Bos taurus AIF1L (Allograft inflammatory factor 1)

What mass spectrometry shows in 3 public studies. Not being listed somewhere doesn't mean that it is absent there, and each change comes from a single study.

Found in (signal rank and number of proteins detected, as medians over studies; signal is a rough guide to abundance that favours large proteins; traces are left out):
* kidney — rank 2600 of 5200 (1 study)
* granulosa cells — rank 2500 of 4100 (1 study)

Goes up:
* estrous cycle day 8-12 vs day 5-7 — corpus luteum of German Fleckvieh dairy cows — 2.3× (n=8)